ARHGAP1 (Rho GTPase activating protein 1), Equus caballus

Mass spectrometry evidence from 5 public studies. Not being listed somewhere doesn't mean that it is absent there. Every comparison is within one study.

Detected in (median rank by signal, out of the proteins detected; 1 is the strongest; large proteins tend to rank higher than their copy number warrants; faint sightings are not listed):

common digital extensor tendon [#540 of 3800 (1 study)]
deep digital flexor tendon [#660 of 3900 (1 study)]
superficial digital flexor tendon [#720 of 4600 (1 study)]
articular cartilage [#750 of 3000 (1 study)]
myofibroblasts [#910 of 3200 (1 study)]
right atrium [#1300 of 4800 (1 study)]
left atrium [#1400 of 4500 (1 study)]
left ventricle [#1500 of 4500 (1 study)]
right ventricle [#1500 of 4600 (1 study)]
endometrium [#1100 of 2000 (1 study)]